**Bos taurus PPM1A (Protein phosphatase 1A)**

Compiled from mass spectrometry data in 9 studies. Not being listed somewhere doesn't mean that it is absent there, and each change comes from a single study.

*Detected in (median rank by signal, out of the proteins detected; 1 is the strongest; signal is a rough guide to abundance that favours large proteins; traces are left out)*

- kidney [no. 1300 of 5200 (1 study)]
- sperm [no. 1100 of 2500 (1 study)]
- arcuate nucleus [no. 1400 of 4300 (1 study)]
- milk somatic cells [no. 910 of 1500 (1 study)]
- submandibular gland [no. 1300 of 3100 (1 study)]
- testis [no. 1600 of 4400 (1 study)]
- rumen epithelium [no. 1900 of 3000 (1 study)]
- anterior pituitary [no. 2500 of 3800 (1 study)]
- granulosa cells [no. 2800 of 4100 (1 study)]